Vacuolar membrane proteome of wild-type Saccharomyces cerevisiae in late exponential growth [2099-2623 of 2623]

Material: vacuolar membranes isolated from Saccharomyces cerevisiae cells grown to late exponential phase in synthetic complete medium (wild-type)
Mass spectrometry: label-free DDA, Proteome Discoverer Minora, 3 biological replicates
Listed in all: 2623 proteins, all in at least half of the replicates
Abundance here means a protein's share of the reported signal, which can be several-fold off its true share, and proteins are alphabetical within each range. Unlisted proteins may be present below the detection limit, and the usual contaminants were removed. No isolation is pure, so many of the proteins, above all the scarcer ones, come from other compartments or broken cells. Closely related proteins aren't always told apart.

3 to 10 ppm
ACF4, Assembly-complementing factor 4
ADE12, Adenylosuccinate synthetase
AI2, Putative COX1/OXI3 intron 2 protein
AIM34, Altered inheritance of mitochondria protein 34, mitochondrial
AMD1, AMP deaminase
ANY1, Scramblase ANY1
APJ1, J domain-containing protein APJ1
APL6, AP-3 complex subunit beta
ARG8, Acetylornithine aminotransferase, mitochondrial
ARI1, NADPH-dependent aldehyde reductase ARI1
ASN2, Asparagine synthetase [glutamine-hydrolyzing] 2
ATG9, Autophagy-related protein 9
ATP19, ATP synthase subunit K, mitochondrial
ATP25, ATPase synthesis protein 25, mitochondrial
BCP1, Protein BCP1
BCY1, cAMP-dependent protein kinase regulatory subunit
BEM1, Bud emergence protein 1
BFR1, Nuclear segregation protein BFR1
BFR2, Protein BFR2
BMH2, Protein BMH2
BRO1, Vacuolar-sorting protein BRO1
BTN2, Protein BTN2
CAM1, Elongation factor 1-gamma 1
CAP1, F-actin-capping protein subunit alpha
CBK1, Serine/threonine-protein kinase CBK1
CBP2, Cytochrome B pre-mRNA-processing protein 2
CCM1, Mitochondrial 15S rRNA processing factor CCM1
CCR4, CCR4-Not complex 3'-5'-exoribonuclease subunit Ccr4
CDC123, Translation initiation factor eIF2 assembly protein
CDC24, Cell division control protein 24
CDC27, Anaphase-promoting complex subunit CDC27
CFT2, Cleavage factor two protein 2
CHA1, Catabolic L-serine/threonine dehydratase
CHD1, Chromo domain-containing protein 1
CKB1, Casein kinase II subunit beta
COG6, Conserved oligomeric Golgi complex subunit 6
COX10, Protoheme IX farnesyltransferase, mitochondrial
COX16, Cytochrome c oxidase assembly protein COX16, mitochondrial
CPR3, Peptidyl-prolyl cis-trans isomerase C, mitochondrial
CRD1, Cardiolipin synthase (CMP-forming)
CSH1, Mannosyl phosphorylinositol ceramide synthase CSH1
DBP6, ATP-dependent RNA helicase DBP6
DBP8, ATP-dependent RNA helicase DBP8
DMA1, E3 ubiquitin-protein ligase DMA1
DOM34, Protein DOM34
DOT5, Peroxiredoxin DOT5
EAF1, Chromatin modification-related protein EAF1
ECM27, Protein ECM27
ECM29, Proteasome component ECM29
EIS1, Eisosome protein 1
ERG10, Acetyl-CoA acetyltransferase
FAL1, ATP-dependent RNA helicase FAL1
FAP7, Adenylate kinase isoenzyme 6 homolog FAP7
FAR11, Factor arrest protein 11
FOL1, Folic acid synthesis protein FOL1
FRS2, Phenylalanine--tRNA ligase alpha subunit
GDE1, Glycerophosphocholine phosphodiesterase GDE1
GGA2, ADP-ribosylation factor-binding protein GGA2
GLN1, Glutamine synthetase
GPI18, GPI mannosyltransferase 2
GPP2, Glycerol-1-phosphate phosphohydrolase 2
GYP5, GTPase-activating protein GYP5
HHO1, Histone H1
HIM1, Protein HIM1
HIR3, Histone transcription regulator 3
HNT1, Adenosine 5'-monophosphoramidase HNT1
HOB2, Protein YPR117W
HRK1, Serine/threonine-protein kinase HRK1
HXT9, Hexose transporter HXT9
IDI1, Isopentenyl-diphosphate delta-isomerase
IPI3, Pre-rRNA-processing protein IPI3
IRC8, Uncharacterized protein IRC8
KAR1, Cell division control protein KAR1
KKQ8, Probable serine/threonine-protein kinase KKQ8
LAA1, AP-1 accessory protein LAA1
LAP2, Leucine aminopeptidase 2
LEU5, Mitochondrial carrier protein LEU5
LOC1, 60S ribosomal subunit assembly/export protein LOC1
LOS1, Exportin-T
LSB1, LAS seventeen-binding protein 1
LSM2, LSM complex subunit LSM2
LTE1, Guanine nucleotide exchange factor LTE1
LYS9, Saccharopine dehydrogenase [NADP(+), L-glutamate-forming]
MAG2, E3 ubiquitin-protein ligase MAG2
MBF1, Multiprotein-bridging factor 1
MCM5, Minichromosome maintenance protein 5
MDH2, Malate dehydrogenase, cytoplasmic
MDV1, Mitochondrial division protein 1
MET18, DNA repair/transcription protein MET18/MMS19
MGT1, Methylated-DNA--protein-cysteine methyltransferase
MIP1, DNA polymerase gamma
MKK2, MAP kinase kinase MKK2/SSP33
MMR1, Mitochondrial MYO2 receptor-related protein 1
MOD5, tRNA dimethylallyltransferase
MPM1, Mitochondrial peculiar membrane protein 1
MRC1, Mediator of replication checkpoint protein 1
MRD1, Multiple RNA-binding domain-containing protein 1
MRPL33, Large ribosomal subunit protein uL30m
MRPL39, Large ribosomal subunit protein bL33m
MRS1, Mitochondrial RNA-splicing protein MRS1
MRX12, MIOREX complex component 12
MSF1, Phenylalanine--tRNA ligase, mitochondrial
MSH3, DNA mismatch repair protein MSH3
MSY1, Tyrosine--tRNA ligase, mitochondrial
MTF1, Mitochondrial transcription factor 1
NAM2, Leucine--tRNA ligase, mitochondrial
NAP1, Nucleosome assembly protein
NAT3, N-terminal acetyltransferase B complex catalytic subunit NAT3
NIF3, NGG1-interacting factor 3
NIT3, Omega-amidase NIT3
NMD2, Nonsense-mediated mRNA decay protein 2
NNR2, ATP-dependent (S)-NAD(P)H-hydrate dehydratase
NOC4, Nucleolar complex protein 4
NPL4, Nuclear protein localization protein 4
NTH1, Cytosolic neutral trehalase
NTO1, NuA3 HAT complex component NTO1
NUP145, Nucleoporin NUP145
NUP49, Nucleoporin NUP49/NSP49
NUP82, Nucleoporin NUP82
OGG1, N-glycosylase/DNA lyase
PAN5, 2-dehydropantoate 2-reductase
PAT1, Deadenylation-dependent mRNA-decapping factor PAT1
PBY1, Probable tubulin--tyrosine ligase PBY1
PDH1, Probable 2-methylcitrate dehydratase
PDX3, Pyridoxamine 5'-phosphate oxidase
PET100, Protein PET100, mitochondrial
PET112, Glutamyl-tRNA(Gln) amidotransferase subunit B, mitochondrial
PET309, Mitochondrial COX1 translation regulator PET309
PFA5, Palmitoyltransferase PFA5
PFY1, Profilin
PIB1, E3 ubiquitin-protein ligase PIB1
PIF1, ATP-dependent DNA helicase PIF1
PIN2, [PSI+] induction protein 2
PMI40, Mannose-6-phosphate isomerase
PPH21, Serine/threonine-protein phosphatase PP2A-1 catalytic subunit
PRE7, Proteasome subunit beta type-6
PRP2, Pre-mRNA-splicing factor ATP-dependent RNA helicase-like protein PRP2
PRP8, Pre-mRNA-splicing factor 8
PRR1, Serine/threonine-protein kinase PRR1
PRS1, Ribose-phosphate pyrophosphokinase 1
PSK1, Serine/threonine-protein kinase PSK1
PTC4, Protein phosphatase 2C homolog 4
PUP3, Proteasome subunit beta type-3
PWP2, Periodic tryptophan protein 2
PYP1, Polyol phosphate phosphatase PYP1
RCE1, CAAX prenyl protease 2
RCO1, Transcriptional regulatory protein RCO1
RDI1, Rho GDP-dissociation inhibitor
RGC1, Regulator of the glycerol channel 1
RHB1, GTP-binding protein RHB1
RIC1, Guanine nucleotide exchange factor subunit RIC1
RKR1, E3 ubiquitin-protein ligase listerin
RPB3, DNA-directed RNA polymerase II subunit RPB3
RPC19, DNA-directed RNA polymerases I and III subunit RPAC2
RPN5, 26S proteasome regulatory subunit RPN5
RPN8, 26S proteasome regulatory subunit RPN8
RPP2A, Large ribosomal subunit protein P2A
RPS9A, Small ribosomal subunit protein uS4A
RRG8, Required for respiratory growth protein 8, mitochondrial
RRG9, Required for respiratory growth protein 9, mitochondrial
RRN9, RNA polymerase I-specific transcription initiation factor RRN9
RRP40, Exosome complex component RRP40
RRP6, Exosome complex exonuclease RRP6
RRP7, Ribosomal RNA-processing protein 7
RSC2, Chromatin structure-remodeling complex subunit RSC2
RSC3, Chromatin structure-remodeling complex protein RSC3
RSM10, Small ribosomal subunit protein uS10m
RSM19, Small ribosomal subunit protein uS19m
RSM24, Small ribosomal subunit protein mS35
RSM25, Small ribosomal subunit protein mS23
RVS161, Reduced viability upon starvation protein 161
RXT2, Transcriptional regulatory protein RXT2
SAT4, Serine/threonine-protein kinase HAL4/SAT4
SDS24, Protein SDS24
SEC2, Rab guanine nucleotide exchange factor SEC2
SEN1, Helicase SEN1
SEN2, tRNA-splicing endonuclease subunit SEN2
SET1, Histone-lysine N-methyltransferase, H3 lysine-4 specific
SFB3, SED5-binding protein 3
SGD1, Suppressor of glycerol defect protein 1
SGT2, Small glutamine-rich tetratricopeptide repeat-containing protein 2
SGV1, Serine/threonine-protein kinase BUR1
SHR5, Ras modification protein ERF4
SKT5, Chitin synthase regulator SKT5
SLA1, Actin cytoskeleton-regulatory complex protein SLA1
SLI1, N-acetyltransferase SLI1
SNG1, Nitrosoguanidine resistance protein SNG1
SNT2, E3 ubiquitin-protein ligase SNT2
SPB1, 27S pre-rRNA (guanosine(2922)-2'-O)-methyltransferase
SPT5, Transcription elongation factor SPT5
SPT6, Transcription elongation factor SPT6
SRB2, Mediator of RNA polymerase II transcription subunit 20
SRL2, Protein SRL2
SRP68, Signal recognition particle subunit SRP68
SRS2, ATP-dependent DNA helicase SRS2
STE11, Serine/threonine-protein kinase STE11
SUN4, Probable secreted beta-glucosidase SUN4
SUV3, ATP-dependent RNA helicase SUV3, mitochondrial
SYM1, Protein SYM1
SYS1, Protein SYS1
TAF1, Transcription initiation factor TFIID subunit 1
TAF5, SAGA complex/transcription factor TFIID complex subunit TAF5
TFC3, Transcription factor tau 138 kDa subunit
THO2, THO complex subunit 2
TMA23, Protein TMA23
TPS1, Alpha,alpha-trehalose-phosphate synthase [UDP-forming] 56 kDa subunit
TPS2, Trehalose-phosphatase
TPS3, Trehalose synthase complex regulatory subunit TPS3
TUM1, Thiosulfate sulfurtransferase TUM1
TYS1, Tyrosine--tRNA ligase, cytoplasmic
UBC7, Ubiquitin-conjugating enzyme E2 7
UBP13, Ubiquitin carboxyl-terminal hydrolase 13
UIP5, Protein UIP5
VAC17, vacuole-related protein 17
VPS24, Vacuolar protein-sorting-associated protein 24
VPS53, Vacuolar protein sorting-associated protein 53
WRS1, Tryptophan--tRNA ligase, cytoplasmic
YDL124W, NADPH-dependent alpha-keto amide reductase
YDL183C, Uncharacterized protein YDL183C
YDR061W, Uncharacterized ABC transporter ATP-binding protein YDR061W
YDR262W, FAS1 domain-containing protein YDR262W
YFR045W, Uncharacterized mitochondrial carrier YFR045W
YGR130C, Uncharacterized protein YGR130C
YLF2, Obg-like ATPase homolog
YLR283W, Uncharacterized protein YLR283W, mitochondrial
YMR196W, Uncharacterized protein YMR196W
YMR253C, Uncharacterized membrane protein YMR253C
YMR31, Alpha-ketoglutarate dehydrogenase subunit 4, mitochondrial
YPP1, Cargo-transport protein YPP1
YPQ2, Vacuolar arginine/histidine antiporter YPQ2
YVH1, Tyrosine-protein phosphatase YVH1
ZIM17, Mitochondrial protein import protein ZIM17
ZPS1, Protein ZPS1

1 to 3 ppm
AAP1, Alanine/arginine aminopeptidase
ADE4, Amidophosphoribosyltransferase
AEP3, ATPase expression protein 3
AFG2, ATPase family gene 2 protein
AFT1, Iron-regulated transcriptional activator AFT1
AHA1, Hsp90 co-chaperone AHA1
APC5, Anaphase-promoting complex subunit 5
APL1, AP-2 complex subunit beta
ARA1, D-arabinose dehydrogenase [NAD(P)+] heavy chain
ARD1, N-terminal acetyltransferase A complex catalytic subunit ARD1
ARG1, Argininosuccinate synthase
ARO2, Chorismate synthase ARO2
ARO4, Phospho-2-dehydro-3-deoxyheptonate aldolase, tyrosine-inhibited
ARP5, Actin-related protein 5
ASG1, Activator of stress genes 1
ATG19, Autophagy-related protein 19
ATP12, Protein ATP12, mitochondrial
ATX2, Metal homeostasis factor ATX2
BBP1, Spindle pole component BBP1
BIM1, Protein BIM1
BIO2, Biotin synthase, mitochondrial
BIT61, Target of rapamycin complex 2 subunit BIT61
BNA2, Indoleamine 2,3-dioxygenase
BOI2, BEM1-interacting protein 2
BRE4, Protein BRE4
BRE5, UBP3-associated protein BRE5
BSD2, Metal homeostatis protein BSD2
BUD4, Bud site selection protein 4
CAD1, AP-1-like transcription factor YAP2
CCT2, T-complex protein 1 subunit beta
CDC33, Eukaryotic translation initiation factor 4E
CMC1, COX assembly mitochondrial protein
COG7, Conserved oligomeric Golgi complex subunit 7
COQ10, Coenzyme Q-binding protein COQ10, mitochondrial
COX12, Cytochrome c oxidase subunit 12, mitochondrial
CSM1, Monopolin complex subunit CSM1
CSN9, COP9 signalosome complex subunit 9
CTR9, RNA polymerase-associated protein CTR9
CTS2, Sporulation-specific chitinase 2
CYR1, Adenylate cyclase
DCD1, Deoxycytidylate deaminase
DEG1, tRNA pseudouridine(38/39) synthase
DGR2, 2-deoxy-glucose resistant protein 2
DRE2, Fe-S cluster assembly protein DRE2
DSS4, Protein DSS4
EBS1, Nonsense-mediated mRNA decay factor EBS1
ECM21, Protein ECM21
ECM5, Protein ECM5
EDC3, Enhancer of mRNA-decapping protein 3
EDE1, EH domain-containing and endocytosis protein 1
EMP65, Endoplasmic reticulum membrane protein 65
ENP2, Ribosome biogenesis protein ENP2
ENT3, Epsin-3
ERB1, Ribosome biogenesis protein ERB1
ERV1, Mitochondrial FAD-linked sulfhydryl oxidase ERV1
ESL1, EST/SMG-like protein 1
ETP1, RING finger protein ETP1
FAR7, Factor arrest protein 7
FKH1, Fork head protein homolog 1
FKH2, Fork head protein homolog 2
FRT2, Protein HPH2
FUR1, Uracil phosphoribosyltransferase
GEA1, ARF guanine-nucleotide exchange factor 1
GIP3, GLC7-interacting protein 3
GPB2, Guanine nucleotide-binding protein subunit beta 2
GPG1, Heterotrimeric G protein gamma subunit GPG1
GRE2, NADPH-dependent methylglyoxal reductase GRE2
GRX3, Monothiol glutaredoxin-3
GUP2, Membrane-bound O-acyltransferase GUP2
HBS1, Elongation factor 1 alpha-like protein
HEM13, Oxygen-dependent coproporphyrinogen-III oxidase
HOP2, Homologous-pairing protein 2
HRI1, Protein HRI1
HSP82, ATP-dependent molecular chaperone HSP82
HST2, NAD-dependent protein deacetylase HST2
HUT1, UDP-galactose transporter homolog 1
HXT6, High-affinity hexose transporter HXT6
IBD2, Protein IBD2
ICP55, Intermediate cleaving peptidase 55
IMD2, Inosine-5'-monophosphate dehydrogenase 2
IMG2, Large ribosomal subunit protein mL49
IMP2', Sugar utilization regulatory protein IMP2
IMP3, U3 small nucleolar ribonucleoprotein protein IMP3
IOC2, ISWI one complex protein 2
ISM1, Isoleucine--tRNA ligase, mitochondrial
ITC1, Imitation switch two complex protein 1
JIP5, WD repeat-containing protein JIP5
JNM1, Nuclear migration protein JNM1
KIN1, Serine/threonine protein kinase KIN1
KIN4, Serine/threonine-protein kinase KIN4
KIP3, Kinesin-like protein KIP3
LCB5, Sphingoid long chain base kinase 5
LEO1, RNA polymerase-associated protein LEO1
MAP2, Methionine aminopeptidase 2
MCP1, Mitochondrial adapter protein MCP1
MDS3, Negative regulator of sporulation MDS3
MEP3, Ammonium transporter MEP3
MEX67, mRNA export factor MEX67
MFT1, THO complex subunit MFT1
MGL2, Monoacylglycerol lipase
MME1, Mitochondrial magnesium exporter 1
MOB1, DBF2 kinase activator protein MOB1
MPC2, Mitochondrial pyruvate carrier 2
MRPL44, Large ribosomal subunit protein mL53
MRT4, Ribosome assembly factor MRT4
MRX7, MIOREX complex component 7
MSA1, G1-specific transcription factors activator MSA1
MSB1, Morphogenesis-related protein MSB1
MSW1, Tryptophan--tRNA ligase, mitochondrial
MTC2, Maintenance of telomere capping protein 2
MTL1, Protein MTL1
MTR4, ATP-dependent RNA helicase DOB1
MUM2, Protein MUM2
MVD1, Diphosphomevalonate decarboxylase
NAM8, Protein NAM8
NOP8, 60S ribosome subunit biogenesis protein NOP8
NPT1, Nicotinate phosphoribosyltransferase
NPY1, NAD-capped RNA hydrolase NPY1
NSE1, Non-structural maintenance of chromosomes element 1
NSI1, RNA polymerase I termination factor
NUD1, Protein NUD1
NUP85, Nucleoporin NUP85
OSH7, Oxysterol-binding protein homolog 7
OXP1, 5-oxoprolinase
PAP2, Poly(A) RNA polymerase protein 2
PDP3, NuA3 HAT complex component PDP3
PEX27, Peroxisomal membrane protein PEX27
PGM1, Phosphoglucomutase 1
PIH1, Protein interacting with Hsp90 1
PKC1, Protein kinase C-like 1
POL3, DNA polymerase delta catalytic subunit
PRP40, Pre-mRNA-processing protein PRP40
PRT1, Eukaryotic translation initiation factor 3 subunit B
PRY2, Protein PRY2
PSD2, Phosphatidylserine decarboxylase proenzyme 2
PSK2, Serine/threonine-protein kinase PSK2
PTA1, Pre-tRNA-processing protein PTA1
PUS6, tRNA pseudouridine(31) synthase
RCM1, 25S rRNA (cytosine(2278)-C(5))-methyltransferase
RDL1, Thiosulfate:glutathione sulfurtransferase
RDL2, Thiosulfate sulfurtransferase RDL2, mitochondrial
RET3, Coatomer subunit zeta
REX4, RNA exonuclease 4
RFS1, Protein RFS1
RGD1, RHO GTPase-activating protein RGD1
RIB4, 6,7-dimethyl-8-ribityllumazine synthase
RIM4, Meiotic activator RIM4
RIO1, Serine/threonine-protein kinase RIO1
RIX1, Pre-rRNA-processing protein RIX1
RIX7, Ribosome biogenesis ATPase RIX7
ROM2, RHO1 GDP-GTP exchange protein 2
RPA49, DNA-directed RNA polymerase I subunit RPA49
RPB10, DNA-directed RNA polymerases I, II, and III subunit RPABC5
RPB5, DNA-directed RNA polymerases I, II, and III subunit RPABC1
RPL14B, Large ribosomal subunit protein eL14B
RPL22A, Large ribosomal subunit protein eL22A
RPL40B, Ubiquitin-ribosomal protein eL40B fusion protein
RPL9B, Large ribosomal subunit protein uL6B
RPN2, 26S proteasome regulatory subunit RPN2
RPN6, 26S proteasome regulatory subunit RPN6
RPN7, 26S proteasome regulatory subunit RPN7
RPP1A, Large ribosomal subunit protein P1A
RPP1B, Large ribosomal subunit protein P1B
RPS0A, Small ribosomal subunit protein uS2A
RPS30B, Small ribosomal subunit protein eS30B
RPT4, 26S proteasome subunit RPT4
RRM3, ATP-dependent DNA helicase RRM3
RSM22, Ribosome assembly protein RSM22, mitochondrial
RSM26, Small ribosomal subunit protein mS42
RTT103, Regulator of Ty1 transposition protein 103
SAS10, Something about silencing protein 10
SDS23, Protein SDS23
SEC1, Protein transport protein SEC1
SEC13, Protein transport protein SEC13
SEC28, Coatomer subunit epsilon
SEN34, tRNA-splicing endonuclease subunit SEN34
SGN1, RNA-binding protein SGN1
SHE2, SWI5-dependent HO expression protein 2
SIT1, Siderophore iron transporter 1
SKG6, Protein SKG6
SKY1, Serine/threonine-protein kinase SKY1
SNX4, Sorting nexin-4
SOK1, Protein SOK1
SPC97, Spindle pole body component SPC97
SPP1, COMPASS component SPP1
SPT10, Protein SPT10
SPT20, SAGA complex subunit SPT20
SPT3, SAGA complex subunit SPT3
SQS1, Protein SQS1
SRB8, Mediator of RNA polymerase II transcription subunit 12
SSD1, Protein SSD1
SSK2, MAP kinase kinase kinase SSK2
SSL1, General transcription and DNA repair factor IIH subunit SSL1
STI1, Heat shock protein STI1
STM1, Suppressor protein STM1
SVF1, Ceramide-binding protein SVF1
SWI3, SWI/SNF complex subunit SWI3
TAF2, Transcription initiation factor TFIID subunit 2
TAM41, Phosphatidate cytidylyltransferase, mitochondrial
TES1, Peroxisomal acyl-coenzyme A thioester hydrolase 1
TGL2, Triacylglycerol lipase 2
THR1, Homoserine kinase
TRS23, Trafficking protein particle complex subunit 23
TRS65, Trafficking protein particle complex II-specific subunit 65
TSL1, Trehalose synthase complex regulatory subunit TSL1
TUB3, Tubulin alpha-3 chain
UAF30, Upstream activation factor subunit UAF30
UBX6, UBX domain-containing protein 6
UFD1, Ubiquitin fusion degradation protein 1
URA4, Dihydroorotase
URB2, Nucleolar pre-ribosomal-associated protein 2
URE2, Transcriptional regulator URE2
UTP13, U3 small nucleolar RNA-associated protein 13
UTP14, U3 small nucleolar RNA-associated protein 14
VID27, Vacuolar import and degradation protein 27
VPS27, Vacuolar protein sorting-associated protein 27
VPS54, Vacuolar protein sorting-associated protein 54
YAP3, AP-1-like transcription factor YAP3
YBR238C, RNA-binding protein RMD9-like, mitochondrial
YEL025C, Uncharacterized protein YEL025C
YGL185C, Putative 2-hydroxyacid dehydrogenase YGL185C
YGR054W, Eukaryotic translation initiation factor 2A
YHR127W, Uncharacterized protein YHR127W
YHR140W, UPF0641 membrane protein YHR140W
YKR018C, IML2-like protein YKR018C
YKR075C, Uncharacterized protein YKR075C
YLR179C, Uncharacterized protein YLR179C
YML119W, Uncharacterized protein YML119W
YMR027W, Damage-control phosphatase YMR027W
YMR226C, NADP-dependent 3-hydroxy acid dehydrogenase
YPL034W, Uncharacterized protein YPL034W
YRF1-3, Y' element ATP-dependent helicase protein 1 copy 3
YTA7, ATPase histone chaperone YTA7

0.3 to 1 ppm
ADH5, Alcohol dehydrogenase 5
ADH6, NADP-dependent alcohol dehydrogenase 6
ARN1, Siderophore iron transporter ARN1
ATG18, Autophagy-related protein 18
ATG2, Autophagy-related protein 2
ATP11, Protein ATP11, mitochondrial
CFT1, Protein CFT1
CHS5, Chitin biosynthesis protein CHS5
CMD1, Calmodulin
CRM1, Exportin-1
CSA1, CDC5 pindle pole body anchor protein 1
CUS1, Cold sensitive U2 snRNA suppressor 1
DCP2, m7GpppN-mRNA hydrolase
DCS1, m7GpppX diphosphatase
DSS1, Exoribonuclease II, mitochondrial
EAT1, Ethanol acetyltransferase 1
FCF1, rRNA-processing protein FCF1
FKS3, 1,3-beta-glucan synthase component FKS3
FMC1, ATP synthase assembly factor FMC1, mitochondrial
FSH1, Family of serine hydrolases 1
GDB1, Glycogen debranching enzyme
GIS2, Zinc finger protein GIS2
GOT1, Protein transport protein GOT1
GUF1, Translation factor GUF1, mitochondrial
HPT1, Hypoxanthine-guanine phosphoribosyltransferase
IFM1, Translation initiation factor IF-2, mitochondrial
IPI1, Pre-rRNA-processing protein IPI1
KIN28, Serine/threonine-protein kinase KIN28
KRE28, Outer kinetochore KNL1 complex subunit KRE28
KTR2, Probable mannosyltransferase KTR2
MGS1, DNA-dependent ATPase MGS1
MSH6, DNA mismatch repair protein MSH6
MSM1, Methionine--tRNA ligase, mitochondrial
PAF1, RNA polymerase II-associated protein 1
PET494, COX3 mRNA-specific translational activator PET494
PRO2, Gamma-glutamyl phosphate reductase
PTC6, [Pyruvate dehydrogenase [acetyl-transferring]]-phosphatase 2, mitochondrial
RAD3, General transcription and DNA repair factor IIH helicase subunit XPD/RAD3
RCN2, Regulator of calcineurin 2
RIF1, Telomere length regulator protein RIF1
RPS21B, Small ribosomal subunit protein eS21B
RRP17, Ribosomal RNA-processing protein 17
RTR2, RNA polymerase II subunit B1 CTD phosphatase RTR2
SDS22, Protein phosphatase 1 regulatory subunit SDS22
SGF73, SAGA complex subunit SGF73
SLT2, Mitogen-activated protein kinase SLT2/MPK1
SNF2, Transcription regulatory protein SNF2
SRP72, Signal recognition particle subunit SRP72
SRV2, Adenylyl cyclase-associated protein
SUA5, Threonylcarbamoyl-AMP synthase
VMA7, V-type proton ATPase subunit F
VTH2, VPS10 homolog 2
YDR286C, Glutaredoxin-like protein YDR286C

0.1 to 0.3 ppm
MTD1, Methylenetetrahydrofolate dehydrogenase [NAD(+)]
NDE2, External NADH-ubiquinone oxidoreductase 2, mitochondrial
RSC9, Chromatin structure-remodeling complex subunit RSC9
SCC2, Sister chromatid cohesion protein 2
UFD4, Ubiquitin fusion degradation protein 4

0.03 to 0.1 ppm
MLC1, Myosin light chain 1